Macaca fascicularis NUDT3 – diphosphoinositol-polyphosphate diphosphatase [A0A2K5W1M2]

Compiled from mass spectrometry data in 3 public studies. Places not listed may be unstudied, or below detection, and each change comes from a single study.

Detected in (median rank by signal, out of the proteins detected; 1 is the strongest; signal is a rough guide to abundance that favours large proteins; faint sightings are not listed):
  liver	no. 730 of 4300 (1 study)
  spinal cord	no. 1900 of 5200 (1 study)
  cerebral cortex	no. 2900 of 5300 (1 study)

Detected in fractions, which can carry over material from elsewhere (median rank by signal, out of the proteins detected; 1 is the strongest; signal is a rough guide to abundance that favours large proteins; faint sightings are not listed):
  cerebral cortex, synaptosomes	no. 900 of 7900 (1 study)